PC O-20:4_18:1

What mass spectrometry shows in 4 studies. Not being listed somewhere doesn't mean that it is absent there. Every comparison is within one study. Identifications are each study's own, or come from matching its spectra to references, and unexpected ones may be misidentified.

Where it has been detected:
* bone (Homo sapiens); 1 study
* superior frontal grey matter (Homo sapiens); 1 study
* superior frontal white matter (Homo sapiens); 1 study
* superior parietal grey matter (Homo sapiens); 1 study
* superior parietal white matter (Homo sapiens); 1 study
* dorsolateral prefrontal cortex (Homo sapiens); 1 study
* bone marrow-derived macrophages (Mus musculus); 1 study

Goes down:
* bone marrow-derived macrophages from mice | LPS plus IFNγ vs untreated | 2.8x (n=4)